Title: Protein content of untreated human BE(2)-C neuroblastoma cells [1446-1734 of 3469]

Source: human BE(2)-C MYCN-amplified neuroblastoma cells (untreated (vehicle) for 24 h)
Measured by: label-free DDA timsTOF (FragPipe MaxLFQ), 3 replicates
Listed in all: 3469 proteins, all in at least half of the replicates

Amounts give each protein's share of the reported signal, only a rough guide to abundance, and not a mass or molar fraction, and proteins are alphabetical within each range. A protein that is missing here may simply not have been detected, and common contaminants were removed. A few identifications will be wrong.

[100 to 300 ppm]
AAR2 [Q9Y312]
AATF [Q9NY61]
ABCB1 [P08183]
ABCF2 [Q9UG63]
ABHD10 [Q9NUJ1]
ABLIM1 [O14639]
ACACA [Q13085]
ACP1 [P24666]
ACTR10 [Q9NZ32]
ADISSP [Q9GZN8]
ADNP [Q9H2P0]
AFDN [P55196]
AHCYL1 [O43865]
ALG5 [Q9Y673]
ANXA7 [P20073]
AP1M1 [Q9BXS5]
AP2A2 [O94973]
ARF6 [P62330]
ARFGAP1 [Q8N6T3]
ARFIP1 [P53367]
ARL6IP1 [Q15041]
ARPC3 [O15145]
ARPC5 [O15511]
ARRB1 [P49407]
ASRGL1 [Q7L266]
ATAD2 [Q6PL18]
ATP6V1D [Q9Y5K8]
ATXN2 [Q99700]
BCAS2 [O75934]
BRD3 [Q15059]
C9orf78 [Q9NZ63]
CALD1 [Q05682]
CAMK2D [Q13557]
CCDC86 [Q9H6F5]
CDC5L [Q99459]
CDK5 [Q00535]
CDK6 [Q00534]
CELF1 [Q92879]
CEP170 [Q5SW79]
CHAMP1 [Q96JM3]
CHD3 [Q12873]
CHERP [Q8IWX8]
CHGA [P10645]
CHLSN [Q9BRJ6]
CHTOP [Q9Y3Y2]
CISD2 [Q8N5K1]
CIT [O14578]
CKAP5 [Q14008]
CLPP [Q16740]
CLTB [P09497]
CMSS1 [Q9BQ75]
COLGALT1 [Q8NBJ5]
COPS5 [Q92905]
CORO1A [P31146]
CORO1B [Q9BR76]
CPSF2 [Q9P2I0]
CPSF7 [Q8N684]
CSTF1 [Q05048]
CSTF2T [Q9H0L4]
CTCF [P49711]
CTNNBL1 [Q8WYA6]
CUL2 [Q13617]
CYB5B [O43169]
DCTN1 [Q14203]
DCUN1D1 [Q96GG9]
DDX42 [Q86XP3]
DICER1 [Q9UPY3]
DIS3 [Q9Y2L1]
DLK1 [P80370]
DNAAF5 [Q86Y56]
DRG1 [Q9Y295]
DYNLT1 [P63172]
EIF3J [O75822]
ELAC2 [Q9BQ52]
ELOVL5 [Q9NYP7]
ESS2 [Q96DF8]
EXOSC7 [Q15024]
FAM107B [Q9H098]
FAM98A [Q8NCA5]
FIP1L1 [Q6UN15]
FLOT2 [Q14254]
FLYWCH2 [Q96CP2]
FTO [Q9C0B1]
FTSJ3 [Q8IY81]
GALK1 [P51570]
GAR1 [Q9NY12]
GATAD2B [Q8WXI9]
GATD3B [A0A0B4J2D5]
GIGYF2 [Q6Y7W6]
GNL1 [P36915]
GNPDA1 [P46926]
GNS [P15586]
GOLGA3 [Q08378]
GOLGB1 [Q14789]
GPKOW [Q92917]
GRSF1 [Q12849]
GSK3A [P49840]
GSTK1 [Q9Y2Q3]
GTF2F1 [P35269]
GTF3C5 [Q9Y5Q8]
HAGH [Q16775]
HDGFL2 [Q7Z4V5]
HGS [O14964]
HMG20A [Q9NP66]
HMGN1 [P05114]
HNRNPR [O43390]
HP1BP3 [Q5SSJ5]
HSD17B11 [Q8NBQ5]
HSDL2 [Q6YN16]
HSPA4L [O95757]
IDE [P14735]
IGFBP2 [P18065]
ILVBL [A1L0T0]
IMPA1 [P29218]
IRF2BP2 [Q7Z5L9]
ISCU [Q9H1K1]
IST1 [P53990]
KNTC1 [P50748]
KPNA1 [P52294]
KPNA4 [O00629]
L2HGDH [Q9H9P8]
LAMB1 [P07942]
LAMC1 [P11047]
LAMP1 [P11279]
LAMTOR5 [O43504]
LASP1 [Q14847]
LIG3 [P49916]
LSM14A [Q8ND56]
LSM6 [P62312]
LYPLA1 [O75608]
LYRM7 [Q5U5X0]
M6PR [P20645]
MACROH2A2 [Q9P0M6]
MAGED2 [Q9UNF1]
MAK16 [Q9BXY0]
MAP4 [P27816]
MCAT [Q8IVS2]
MCCC2 [Q9HCC0]
MCRIP1 [C9JLW8]
MIX23 [Q4VC31]
MORF4L1 [Q9UBU8]
MORF4L2 [Q15014]
MRPL1 [Q9BYD6]
MRPL37 [Q9BZE1]
MRPL4 [Q9BYD3]
MRPS22 [P82650]
MRPS9 [P82933]
MTX1 [Q13505]
MYBBP1A [Q9BQG0]
NAT10 [Q9H0A0]
NCAPD3 [P42695]
NCKAP1 [Q9Y2A7]
NCLN [Q969V3]
NCOA5 [Q9HCD5]
NDUFA9 [Q16795]
NDUFB4 [O95168]
NDUFB5 [O43674]
NDUFC2 [O95298]
NDUFS1 [P28331]
NDUFS3 [O75489]
NDUFS7 [O75251]
NHERF1 [O14745]
NHP2 [Q9NX24]
NIFK [Q9BYG3]
NIP7 [Q9Y221]
NNT [Q13423]
NOC2L [Q9Y3T9]
NOP16 [Q9Y3C1]
NSD2 [O96028]
NT5DC1 [Q5TFE4]
NT5E [P21589]
NUCB1 [Q02818]
NUDT11 [Q96G61]
NUP214 [P35658]
NUP43 [Q8NFH3]
NUP50 [Q9UKX7]
OPA1 [O60313]
PAPSS1 [O43252]
PBDC1 [Q9BVG4]
PBK [Q96KB5]
PCBP3 [P57721]
PCK2 [Q16822]
PDIA5 [Q14554]
PDS5A [Q29RF7]
PDXP [Q96GD0]
PELP1 [Q8IZL8]
PHOX2A [O14813]
PKN2 [Q16513]
PMPCA [Q10713]
POFUT1 [Q9H488]
POGZ [Q7Z3K3]
POLDIP3 [Q9BY77]
POLR1A [O95602]
POLR2H [P52434]
POU2F1 [P14859]
PPHLN1 [Q8NEY8]
PPM1A [P35813]
PPM1B [O75688]
PPP1R12A [O14974]
PPP6C [O00743]
PREPL [Q4J6C6]
PRPF38B [Q5VTL8]
PRPF40A [O75400]
PRPF6 [O94906]
PRPS2 [P11908]
PRRC2A [P48634]
PSMD14 [O00487]
PSMD8 [P48556]
PSMD9 [O00233]
PSPH [P78330]
PTRH2 [Q9Y3E5]
PUM2 [Q8TB72]
RAB18 [Q9NP72]
RALA [P11233]
RAMAC [Q9BTL3]
RANBP3 [Q9H6Z4]
RBM17 [Q96I25]
RBM4B [Q9BQ04]
RCN2 [Q14257]
RCOR1 [Q9UKL0]
RDX [P35241]
RECQL [P46063]
RFC4 [P35249]
RHOB [P62745]
RNF2 [Q99496]
RNF20 [Q5VTR2]
RNF7 [Q9UBF6]
ROCK2 [O75116]
RPL39 [P62891]
RPRD2 [Q5VT52]
RRP9 [O43818]
SAP18 [O00422]
SART1 [O43290]
SCARB2 [Q14108]
SDHB [P21912]
SEC23B [Q15437]
SEC63 [Q9UGP8]
SF3B6 [Q9Y3B4]
SFXN1 [Q9H9B4]
SH3BGRL [O75368]
SKIC3 [Q6PGP7]
SLC16A1 [P53985]
SMARCC2 [Q8TAQ2]
SNRNP40 [Q96DI7]
SNRPGP15 [A8MWD9]
SNX1 [Q13596]
SPCS2 [Q15005]
SRP54 [P61011]
SRPRB [Q9Y5M8]
SRRM1 [Q8IYB3]
SSBP1 [Q04837]
STAT3 [P40763]
STK24 [Q9Y6E0]
SUGP2 [Q8IX01]
SUPT5H [O00267]
SYMPK [Q92797]
TCAF1 [Q9Y4C2]
TEX10 [Q9NXF1]
TIMM50 [Q3ZCQ8]
TIMM8A [O60220]
TMED9 [Q9BVK6]
TNFAIP2 [Q03169]
TP53I3 [Q53FA7]
TPPP3 [Q9BW30]
TRAPPC9 [Q96Q05]
TRIAP1 [O43715]
TRIM28 [Q13263]
TSFM [P43897]
UBE3C [Q15386]
UBL4A [P11441]
UCHL5 [Q9Y5K5]
UCK2 [Q9BZX2]
UQCRB [P14927]
USO1 [O60763]
USP15 [Q9Y4E8]
USP39 [Q53GS9]
UTP18 [Q9Y5J1]
UTP4 [Q969X6]
VAMP3 [Q15836]
VAV2 [P52735]
VPS29 [Q9UBQ0]
WDR77 [Q9BQA1]
XPNPEP1 [Q9NQW7]
XPOT [O43592]
YTHDF1 [Q9BYJ9]
YTHDF3 [Q7Z739]
ZC3HAV1 [Q7Z2W4]
ZFR [Q96KR1]
ZW10 [O43264]